**Citrobacter rodentium groS, Co-chaperonin GroES**

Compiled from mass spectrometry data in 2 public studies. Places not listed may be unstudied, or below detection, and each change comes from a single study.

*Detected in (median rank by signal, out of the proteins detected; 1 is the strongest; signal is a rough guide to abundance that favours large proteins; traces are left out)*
• colon epithelium (Mus musculus with Citrobacter rodentium) | no. 2500 of 6300 (1 study)

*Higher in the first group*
• EpCAM+ colonic epithelial cells sorted from distal colon of C57BL/6 mice; wild-type C. rodentium-attached cells (6 dpi) vs uninfected: 25× (n=3)
• EpCAM+ colonic epithelial cells sorted from distal colon of C57BL/6 mice; CRM12 C. rodentium-attached cells (6 dpi) vs uninfected: 7.7× (n=3)
• EpCAM+ colonic epithelial cells sorted from distal colon of C57BL/6 mice; C. rodentium-attached vs non-attached cells, wild-type infection at 6 dpi: 11× (n=3)
• EpCAM+ colonic epithelial cells sorted from distal colon of C57BL/6 mice; C. rodentium-attached vs non-attached cells, CRM12 infection at 6 dpi: 3.9× (n=3)